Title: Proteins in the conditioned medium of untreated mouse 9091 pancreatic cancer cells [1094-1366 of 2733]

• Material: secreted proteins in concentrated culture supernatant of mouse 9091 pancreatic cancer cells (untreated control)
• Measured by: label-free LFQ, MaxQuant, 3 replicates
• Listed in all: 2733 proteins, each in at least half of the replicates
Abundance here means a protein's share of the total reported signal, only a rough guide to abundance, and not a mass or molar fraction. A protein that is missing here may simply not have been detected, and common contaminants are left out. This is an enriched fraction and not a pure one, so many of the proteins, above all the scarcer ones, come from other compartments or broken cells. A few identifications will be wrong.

1094. Serpinb6b – NK13 [O08804]	54 ppm
1095. Ptprm – Receptor-type tyrosine-protein phosphatase mu [P28828]	53 ppm
1096. Pfkl – ATP-dependent 6-phosphofructokinase, liver type [P12382]	53 ppm
1097. Notch2 – Neurogenic locus notch homolog protein 2 [O35516]	53 ppm
1098. Ugp2 – UTP--glucose-1-phosphate uridylyltransferase [Q91ZJ5]	53 ppm
1099. Tnfrsf22 – Tumor necrosis factor receptor superfamily member 22 [Q9ER62]	53 ppm
1100. Sec13 – Protein SEC13 homolog [Q9D1M0]	53 ppm
1101. Ang – Angiogenin [P21570]	53 ppm
1102. Cyb5a – Cytochrome b5 [P56395]	53 ppm
1103. Ddt – D-dopachrome decarboxylase [O35215]	53 ppm
1104. Srpx – Sushi-repeat-containing protein SRPX [Q9R0M3]	53 ppm
1105. Pea15 – Astrocytic phosphoprotein PEA-15 [Q62048]	53 ppm
1106. Myo1c – Unconventional myosin-Ic [Q9WTI7]	52 ppm
1107. Cd151 – CD151 antigen [O35566]	52 ppm
1108. Mybbp1a – Myb-binding protein 1A [Q7TPV4]	52 ppm
1109. Rps15 – Small ribosomal subunit protein uS19 [P62843]	52 ppm
1110. Elavl1 – ELAV-like protein 1 [P70372]	52 ppm
1111. Ap1b1 – AP-1 complex subunit beta-1 [O35643]	52 ppm
1112. Rab2a/Rab2b – Ras-related protein Rab-2A [P53994]	52 ppm
1113. Mesd – LRP chaperone MESD [Q9ERE7]	52 ppm
1114. Uso1 – General vesicular transport factor p115 [Q9Z1Z0]	51 ppm
1115. Hectd4 – HECT domain E3 ubiquitin protein ligase 4 [E9Q2E4]	51 ppm
1116. Cda – Cytidine deaminase [P56389]	51 ppm
1117. Cryz – Quinone oxidoreductase [P47199]	51 ppm
1118. Kpna3 – Importin subunit alpha-4 [O35344]	51 ppm
1119. Parva – Alpha-parvin [Q9EPC1]	51 ppm
1120. Ric8a – Chaperone Ric-8A [Q3TIR3]	51 ppm
1121. Furin – Furin [P23188]	51 ppm
1122. Anxa6 – Annexin A6 [P14824]	51 ppm
1123. Rps26 – Small ribosomal subunit protein eS26 [P62855]	51 ppm
1124. Plcb3 – 1-phosphatidylinositol 4,5-bisphosphate phosphodiesterase beta-3 [P51432]	50 ppm
1125. Myg1 – MYG1 exonuclease [Q9JK81]	50 ppm
1126. Psmc1 – 26S proteasome regulatory subunit 4 [P62192]	50 ppm
1127. Psmc6 – 26S proteasome regulatory subunit 10B [P62334]	50 ppm
1128. Carhsp1 – Calcium-regulated heat stable protein 1 [Q9CR86]	50 ppm
1129. Cops5 – COP9 signalosome complex subunit 5 [O35864]	49 ppm
1130. Mapk3 – Mitogen-activated protein kinase 3 [Q63844]	49 ppm
1131. Arpin – Arpin [Q9D0A3]	49 ppm
1132. FAM120A – Constitutive coactivator of PPAR-gamma-like protein 1 [Q6A0A9]	49 ppm
1133. Scarf2 – Scavenger receptor class F member 2 [P59222]	49 ppm
1134. Tnfrsf1a – Tumor necrosis factor receptor superfamily member 1A [P25118]	49 ppm
1135. U2af2 – Splicing factor U2AF 65 kDa subunit [P26369]	49 ppm
1136. Vps26b – Vacuolar protein sorting-associated protein 26B [Q8C0E2]	49 ppm
1137. Sri – Sorcin [Q6P069]	48 ppm
1138. Slc12a2 – Solute carrier family 12 member 2 [P55012]	48 ppm
1139. Mthfd1 – C-1-tetrahydrofolate synthase, cytoplasmic [Q922D8]	48 ppm
1140. Naprt – Nicotinate phosphoribosyltransferase [Q8CC86]	48 ppm
1141. Ptbp1 – Polypyrimidine tract-binding protein 1 [P17225]	48 ppm
1142. Prrc2c – Protein PRRC2C [Q3TLH4]	48 ppm
1143. Chst1 – Carbohydrate sulfotransferase 1 [Q9EQC0]	48 ppm
1144. Pcdhga7 – Protocadherin gamma subfamily A, 7 [Q6DD96]	48 ppm
1145. Rpl35 – Large ribosomal subunit protein uL29 [Q6ZWV7]	48 ppm
1146. Uxs1 – UDP-glucuronic acid decarboxylase 1 [Q91XL3]	48 ppm
1147. Lrp1b – Low-density lipoprotein receptor-related protein 1B [Q9JI18]	48 ppm
1148. Pcmt1 – Protein-L-isoaspartate(D-aspartate) O-methyltransferase [P23506]	48 ppm
1149. Tnpo3 – Transportin-3 [Q6P2B1]	48 ppm
1150. Rgmb – Repulsive guidance molecule B [Q7TQ33]	48 ppm
1151. Apoe – Apolipoprotein E [P08226]	47 ppm
1152. Gps1 – COP9 signalosome complex subunit 1 [Q99LD4]	47 ppm
1153. Hdhd2 – Haloacid dehalogenase-like hydrolase domain-containing protein 2 [Q3UGR5]	47 ppm
1154. Trnt1 – CCA tRNA nucleotidyltransferase 1, mitochondrial [Q8K1J6]	47 ppm
1155. Cope – Coatomer subunit epsilon [O89079]	47 ppm
1156. Bag2 – BAG family molecular chaperone regulator 2 [Q91YN9]	47 ppm
1157. Esyt1 – Extended synaptotagmin-1 [Q3U7R1]	47 ppm
1158. Hpcal1 – Hippocalcin-like protein 1 [P62748]	46 ppm
1159. Ube2k – Ubiquitin-conjugating enzyme E2 K [P61087]	46 ppm
1160. Glmp – Glycosylated lysosomal membrane protein [Q9JHJ3]	46 ppm
1161. Afdn – Afadin [Q9QZQ1]	46 ppm
1162. Vasp – Vasodilator-stimulated phosphoprotein [P70460]	46 ppm
1163. Bzw1 – eIF5-mimic protein 2 [Q9CQC6]	46 ppm
1164. Ctso – Cathepsin O [Q8BM88]	46 ppm
1165. Rtcb – RNA-splicing ligase RtcB homolog [Q99LF4]	46 ppm
1166. Pld3 – 5'-3' exonuclease PLD3 [O35405]	46 ppm
1167. Loxl1 – Lysyl oxidase homolog 1 [P97873]	46 ppm
1168. Tor1b – Torsin-1B [Q9ER41]	46 ppm
1169. Rab11fip1 – Rab11 family-interacting protein 1 [Q9D620]	46 ppm
1170. Omd – Osteomodulin [O35103]	46 ppm
1171. Fst – Follistatin [P47931]	46 ppm
1172. Pdgfrb – Platelet-derived growth factor receptor beta [P05622]	46 ppm
1173. Srsf3 – Serine/arginine-rich splicing factor 3 [P84104]	46 ppm
1174. Pspc1 – Paraspeckle component 1 [Q8R326]	45 ppm
1175. Psmd14 – 26S proteasome non-ATPase regulatory subunit 14 [O35593]	45 ppm
1176. Rpl28 – Large ribosomal subunit protein eL28 [P41105]	45 ppm
1177. Idh2 – Isocitrate dehydrogenase [NADP], mitochondrial [P54071]	45 ppm
1178. Creld2 – Protein disulfide isomerase Creld2 [Q9CYA0]	44 ppm
1179. Ankfy1 – Rabankyrin-5 [Q810B6]	44 ppm
1180. Pdcl3 – Phosducin-like protein 3 [Q8BVF2]	44 ppm
1181. Tbcb – Tubulin-folding cofactor B [Q9D1E6]	44 ppm
1182. Fhl2 – Four and a half LIM domains protein 2 [O70433]	44 ppm
1183. Snrpa – U1 small nuclear ribonucleoprotein A [Q62189]	44 ppm
1184. Nrp1 – Neuropilin-1 [P97333]	44 ppm
1185. Lrpap1 – Alpha-2-macroglobulin receptor-associated protein [P55302]	44 ppm
1186. Gabarapl2 – Gamma-aminobutyric acid receptor-associated protein-like 2 [P60521]	44 ppm
1187. Lsm8 – U6 snRNA-associated Sm-like protein LSm8 [Q6ZWM4]	44 ppm
1188. Gnai2 – Guanine nucleotide-binding protein G(i) subunit alpha-2 [P08752]	44 ppm
1189. Qars1 – Glutamine--tRNA ligase [Q8BML9]	44 ppm
1190. Snx5 – Sorting nexin-5 [Q9D8U8]	43 ppm
1191. Sh3bgrl2 – SH3 domain-binding glutamic acid-rich-like protein 2 [Q8BG73]	43 ppm
1192. Dhfr – Dihydrofolate reductase [P00375]	43 ppm
1193. Mars1 – Methionine--tRNA ligase, cytoplasmic [Q68FL6]	43 ppm
1194. Uchl5 – Ubiquitin carboxyl-terminal hydrolase isozyme L5 [Q9WUP7]	43 ppm
1195. Sec31a – Protein transport protein Sec31A [Q3UPL0]	43 ppm
1196. Plcd1 – 1-phosphatidylinositol 4,5-bisphosphate phosphodiesterase delta-1 [Q8R3B1]	43 ppm
1197. Pafah1b3 – Platelet-activating factor acetylhydrolase IB subunit alpha1 [Q61205]	43 ppm
1198. Hspa4l – Heat shock 70 kDa protein 4L [P48722]	43 ppm
1199. Pdcd5 – Programmed cell death protein 5 [P56812]	43 ppm
1200. Erap1 – Endoplasmic reticulum aminopeptidase 1 [Q9EQH2]	43 ppm
1201. Jpt1 – Jupiter microtubule associated homolog 1 [P97825]	43 ppm
1202. Cntnap5c/Cntnap5b – Contactin-associated protein like 5-3 [Q0V8T7]	43 ppm
1203. Cd47 – Leukocyte surface antigen CD47 [Q61735]	43 ppm
1204. Sod2 – Superoxide dismutase [Mn], mitochondrial [P09671]	43 ppm
1205. Cobll1 – Cordon-bleu protein-like 1 [Q3UMF0]	43 ppm
1206. Klk10 – Kallikrein j [Q99M20]	43 ppm
1207. Sae1 – SUMO-activating enzyme subunit 1 [Q9R1T2]	43 ppm
1208. Fgfrl1 – Fibroblast growth factor receptor-like 1 [Q91V87]	42 ppm
1209. Npepl1 – Probable aminopeptidase NPEPL1 [Q6NSR8]	42 ppm
1210. Diaph1 – Protein diaphanous homolog 1 [O08808]	42 ppm
1211. Pafah1b2 – Platelet-activating factor acetylhydrolase IB subunit alpha2 [Q61206]	42 ppm
1212. Psmd8 – 26S proteasome non-ATPase regulatory subunit 8 [Q9CX56]	42 ppm
1213. Rexo2 – Oligoribonuclease, mitochondrial [Q9D8S4]	42 ppm
1214. Triobp – TRIO and F-actin-binding protein [Q99KW3]	41 ppm
1215. Phpt1 – 14 kDa phosphohistidine phosphatase [Q9DAK9]	41 ppm
1216. Ogfr – Opioid growth factor receptor [Q99PG2]	41 ppm
1217. Purb – Transcriptional regulator protein Pur-beta [O35295]	41 ppm
1218. Aifm1 – Apoptosis-inducing factor 1, mitochondrial [Q9Z0X1]	41 ppm
1219. Atxn10 – Ataxin-10 [P28658]	41 ppm
1220. Trip10 – Cdc42-interacting protein 4 [Q8CJ53]	41 ppm
1221. Plpbp – Pyridoxal phosphate homeostasis protein [Q9Z2Y8]	41 ppm
1222. Ipo4 – Importin-4 [Q8VI75]	41 ppm
1223. Fhl1 – Four and a half LIM domains protein 1 [P97447]	41 ppm
1224. Add1 – Alpha-adducin [Q9QYC0]	41 ppm
1225. Ddx1 – ATP-dependent RNA helicase DDX1 [Q91VR5]	41 ppm
1226. Ca13 – Carbonic anhydrase 13 [Q9D6N1]	41 ppm
1227. Ddr2 – Discoidin domain-containing receptor 2 [Q62371]	41 ppm
1228. Cgref1 – Cell growth regulator with EF hand domain protein 1 [Q8R1U2]	41 ppm
1229. Tmpo – Lamina-associated polypeptide 2, isoforms alpha/zeta [Q61033]	41 ppm
1230. Pcdhga5 – Protocadherin gamma A5 [Q91XY3]	40 ppm
1231. Lamtor5 – Ragulator complex protein LAMTOR5 [Q9D1L9]	40 ppm
1232. Adk – Adenosine kinase [P55264]	40 ppm
1233. Psip1 – PC4 and SFRS1-interacting protein [Q99JF8]	40 ppm
1234. Cyfip1 – Cytoplasmic FMR1-interacting protein 1 [Q7TMB8]	40 ppm
1235. Psmd9 – 26S proteasome non-ATPase regulatory subunit 9 [Q9CR00]	40 ppm
1236. Dbn1 – Drebrin [Q9QXS6]	40 ppm
1237. Atp5if1 – ATPase inhibitor, mitochondrial [O35143]	40 ppm
1238. Llgl2 – LLGL scribble cell polarity complex component 2 [Q3TJ91]	40 ppm
1239. Rnf213 – E3 ubiquitin-protein ligase RNF213 [E9Q555]	40 ppm
1240. Eftud2 – 116 kDa U5 small nuclear ribonucleoprotein component [O08810]	40 ppm
1241. Ctla2a – Protein CTLA-2-alpha [P12399]	39 ppm
1242. Mov10 – Putative helicase MOV-10 [P23249]	39 ppm
1243. Mogs – Mannosyl-oligosaccharide glucosidase [Q80UM7]	39 ppm
1244. Ptpn23 – Tyrosine-protein phosphatase non-receptor type 23 [Q6PB44]	39 ppm
1245. Fblim1 – Filamin-binding LIM protein 1 [Q71FD7]	39 ppm
1246. Eif1/Eif1b – Eukaryotic translation initiation factor 1 [P48024]	39 ppm
1247. Eif3k – Eukaryotic translation initiation factor 3 subunit K [Q9DBZ5]	39 ppm
1248. Fkbp5 – Peptidyl-prolyl cis-trans isomerase FKBP5 [Q64378]	39 ppm
1249. Ppp1r2 – Protein phosphatase inhibitor 2 [Q9DCL8]	39 ppm
1250. Itpa – Inosine triphosphate pyrophosphatase [Q9D892]	39 ppm
1251. Isoc1 – Isochorismatase domain-containing protein 1 [Q91V64]	39 ppm
1252. Ppp5c – Serine/threonine-protein phosphatase 5 [Q60676]	39 ppm
1253. Slc38a10 – Solute carrier family 38 member 10 [Q5I012]	39 ppm
1254. Palld – Palladin [Q9ET54]	39 ppm
1255. Zpr1 – Zinc finger protein ZPR1 [Q62384]	39 ppm
1256. Etfb – Electron transfer flavoprotein subunit beta [Q9DCW4]	39 ppm
1257. Gnb1 – Guanine nucleotide-binding protein G(I)/G(S)/G(T) subunit beta-1 [P62874]	39 ppm
1258. Plau – Urokinase-type plasminogen activator [P06869]	38 ppm
1259. Ngf – Beta-nerve growth factor [P01139]	38 ppm
1260. Ubqln1 – Ubiquilin-1 [Q8R317]	38 ppm
1261. Fermt2 – Fermitin family homolog 2 [Q8CIB5]	38 ppm
1262. Fam20b – Glycosaminoglycan xylosylkinase [Q8VCS3]	38 ppm
1263. Myo1e – Unconventional myosin-Ie [E9Q634]	38 ppm
1264. Ubap2l – Ubiquitin-associated protein 2-like [Q80X50]	38 ppm
1265. Tsnax – Translin-associated protein X [Q9QZE7]	38 ppm
1266. Mmp19 – Matrix metalloproteinase-19 [Q9JHI0]	38 ppm
1267. Cd2ap – CD2-associated protein [Q9JLQ0]	38 ppm
1268. Rpl21 – Large ribosomal subunit protein eL21 [O09167]	38 ppm
1269. Specc1l – Cytospin-A [Q2KN98]	38 ppm
1270. Ppt2 – Lysosomal thioesterase PPT2 [O35448]	38 ppm
1271. Srsf4 – Serine/arginine-rich splicing factor 4 [Q8VE97]	38 ppm
1272. Arih1 – E3 ubiquitin-protein ligase ARIH1 [Q9Z1K5]	38 ppm
1273. Cask – Peripheral plasma membrane protein CASK [O70589]	38 ppm
1274. Gfpt1 – Glutamine--fructose-6-phosphate aminotransferase [isomerizing] 1 [P47856]	38 ppm
1275. Isyna1 – Inositol-3-phosphate synthase 1 [Q9JHU9]	38 ppm
1276. Idua – Alpha-L-iduronidase [P48441]	38 ppm
1277. Rap1gds1 – Rap1 GTPase-GDP dissociation stimulator 1 [E9Q912]	38 ppm
1278. Hmgcs1 – Hydroxymethylglutaryl-CoA synthase, cytoplasmic [Q8JZK9]	38 ppm
1279. Aldh9a1 – 4-trimethylaminobutyraldehyde dehydrogenase [Q9JLJ2]	37 ppm
1280. Acaa2 – 3-ketoacyl-CoA thiolase, mitochondrial [Q8BWT1]	37 ppm
1281. Eci1 – Enoyl-CoA delta isomerase 1, mitochondrial [P42125]	37 ppm
1282. Arf4 – ADP-ribosylation factor 4 [P61750]	37 ppm
1283. Snrnp70 – U1 small nuclear ribonucleoprotein 70 kDa [Q62376]	37 ppm
1284. Thsd4 – Thrombospondin type-1 domain-containing protein 4 [Q3UTY6]	37 ppm
1285. Rgma – Repulsive guidance molecule A [Q6PCX7]	37 ppm
1286. Pcbd1 – Pterin-4-alpha-carbinolamine dehydratase [P61458]	37 ppm
1287. Vapb – Vesicle-associated membrane protein-associated protein B [Q9QY76]	37 ppm
1288. Ppil1 – Peptidyl-prolyl cis-trans isomerase-like 1 [Q9D0W5]	37 ppm
1289. Ldhb – L-lactate dehydrogenase B chain [P16125]	37 ppm
1290. Ppp1r14b – Protein phosphatase 1 regulatory subunit 14B [Q62084]	37 ppm
1291. Abcf2 – ATP-binding cassette sub-family F member 2 [Q99LE6]	36 ppm
1292. Dcbld2 – Discoidin, CUB and LCCL domain-containing protein 2 [Q91ZV3]	36 ppm
1293. Cdk1 – Cyclin-dependent kinase 1 [P11440]	36 ppm
1294. Uba3 – NEDD8-activating enzyme E1 catalytic subunit [Q8C878]	36 ppm
1295. Strn – Striatin [O55106]	36 ppm
1296. Ltbp2 – Latent-transforming growth factor beta-binding protein 2 [O08999]	36 ppm
1297. Ap1g1 – AP-1 complex subunit gamma-1 [P22892]	36 ppm
1298. Map1a – Microtubule-associated protein 1A [Q9QYR6]	36 ppm
1299. Pfdn1 – Prefoldin subunit 1 [Q9CWM4]	36 ppm
1300. Cdh1 – Cadherin-1 [P09803]	36 ppm
1301. Acadvl – Very long-chain specific acyl-CoA dehydrogenase, mitochondrial [P50544]	36 ppm
1302. Ckb – Creatine kinase B-type [Q04447]	36 ppm
1303. Jup – Junction plakoglobin [Q02257]	35 ppm
1304. Snx3 – Sorting nexin-3 [O70492]	35 ppm
1305. Kpna2 – Importin subunit alpha-1 [P52293]	35 ppm
1306. Gcnt2 – Glucosaminyl (N-acetyl) transferase 2 (I blood group) [Q6T5E4]	35 ppm
1307. QNG1 – Queuosine 5'-phosphate N-glycosylase/hydrolase [G3X8U3]	35 ppm
1308. Ago2 – Protein argonaute-2 [Q8CJG0]	35 ppm
1309. Dnajc10 – DnaJ homolog subfamily C member 10 [Q9DC23]	35 ppm
1310. Rpl38 – Large ribosomal subunit protein eL38 [Q9JJI8]	35 ppm
1311. Ap3d1 – AP-3 complex subunit delta-1 [O54774]	35 ppm
1312. Rbbp9 – Serine hydrolase RBBP9 [O88851]	35 ppm
1313. St6gal1 – Beta-galactoside alpha-2,6-sialyltransferase 1 [Q64685]	34 ppm
1314. Pak2 – Serine/threonine-protein kinase PAK 2 [Q8CIN4]	34 ppm
1315. Smyd5 – Protein-lysine N-trimethyltransferase SMYD5 [Q3TYX3]	34 ppm
1316. Aamp – Angio-associated migratory cell protein [Q3TJ22]	34 ppm
1317. Dnajc8 – DnaJ homolog subfamily C member 8 [Q6NZB0]	34 ppm
1318. Ephb3 – Ephrin type-B receptor 3 [P54754]	34 ppm
1319. Snrpd2 – Small nuclear ribonucleoprotein Sm D2 [P62317]	34 ppm
1320. Mindy1 – Ubiquitin carboxyl-terminal hydrolase MINDY-1 [Q76LS9]	34 ppm
1321. Rigi – Antiviral innate immune response receptor RIG-I [Q6Q899]	34 ppm
1322. Appl1 – DCC-interacting protein 13-alpha [Q8K3H0]	34 ppm
1323. Paox – Peroxisomal N(1)-acetyl-spermine/spermidine oxidase [Q8C0L6]	34 ppm
1324. Nif3l1 – NIF3-like protein 1 [Q9EQ80]	34 ppm
1325. Serpine1 – Plasminogen activator inhibitor 1 [P22777]	33 ppm
1326. Tpbg – Trophoblast glycoprotein [Q9Z0L0]	33 ppm
1327. Tpr – Nucleoprotein TPR [F6ZDS4]	33 ppm
1328. Lmnb1 – Lamin-B1 [P14733]	33 ppm
1329. Jmjd7 – Bifunctional peptidase and (3S)-lysyl hydroxylase Jmjd7 [P0C872]	33 ppm
1330. Crkl – Crk-like protein [P47941]	33 ppm
1331. Serpinb8 – Serpin B8 [O08800]	33 ppm
1332. Adam17 – Disintegrin and metalloproteinase domain-containing protein 17 [Q9Z0F8]	33 ppm
1333. Tra2a – Transformer-2 protein homolog alpha [Q6PFR5]	33 ppm
1334. Napa – Alpha-soluble NSF attachment protein [Q9DB05]	33 ppm
1335. Blvra – Biliverdin reductase A [Q9CY64]	33 ppm
1336. Gclm – Glutamate--cysteine ligase regulatory subunit [O09172]	33 ppm
1337. Inf2 – Inverted formin-2 [Q0GNC1]	33 ppm
1338. Fuom – Fucose mutarotase [Q8R2K1]	33 ppm
1339. Mcm6 – DNA replication licensing factor MCM6 [P97311]	33 ppm
1340. Ppm1g – Protein phosphatase 1G [Q61074]	33 ppm
1341. Sugt1 – Protein SGT1 homolog [Q9CX34]	33 ppm
1342. Il1rn – Interleukin-1 receptor antagonist protein [P25085]	33 ppm
1343. Nasp – Nuclear autoantigenic sperm protein [Q99MD9]	33 ppm
1344. Iqgap2 – Ras GTPase-activating-like protein IQGAP2 [Q3UQ44]	33 ppm
1345. Nae1 – NEDD8-activating enzyme E1 regulatory subunit [Q8VBW6]	32 ppm
1346. Chd4 – Chromodomain-helicase-DNA-binding protein 4 [Q6PDQ2]	32 ppm
1347. Sf3b2 – Splicing factor 3B subunit 2 [Q3UJB0]	32 ppm
1348. Pbdc1 – Protein PBDC1 [Q9D0B6]	32 ppm
1349. Prkaca/Prkacb – cAMP-dependent protein kinase catalytic subunit alpha [P05132]	32 ppm
1350. Plekho2 – Pleckstrin homology domain-containing family O member 2 [Q8K124]	32 ppm
1351. Lama4 – Laminin subunit alpha-4 [P97927]	32 ppm
1352. Rnf13 – E3 ubiquitin-protein ligase RNF13 [O54965]	32 ppm
1353. Ap1m1 – AP-1 complex subunit mu-1 [P35585]	32 ppm
1354. Alad – Delta-aminolevulinic acid dehydratase [P10518]	32 ppm
1355. Ilf2 – Interleukin enhancer-binding factor 2 [Q9CXY6]	32 ppm
1356. Tpd52 – Tumor protein D52 [Q62393]	32 ppm
1357. Abcf1 – ATP-binding cassette sub-family F member 1 [Q6P542]	32 ppm
1358. Npnt – Nephronectin [Q91V88]	32 ppm
1359. Dnm1l – Dynamin-1-like protein [Q8K1M6]	32 ppm
1360. Mmp3 – Stromelysin-1 [P28862]	32 ppm
1361. Etfa – Electron transfer flavoprotein subunit alpha, mitochondrial [Q99LC5]	32 ppm
1362. Lin7c/Lin7a – Protein lin-7 homolog C [O88952]	32 ppm
1363. Rpia – Ribose-5-phosphate isomerase [P47968]	32 ppm
1364. Pfdn5 – Prefoldin subunit 5 [Q9WU28]	32 ppm
1365. Dtd2 – D-aminoacyl-tRNA deacylase 2 [Q8BHA3]	32 ppm
1366. Eif2b4 – Translation initiation factor eIF2B subunit delta [Q61749]	31 ppm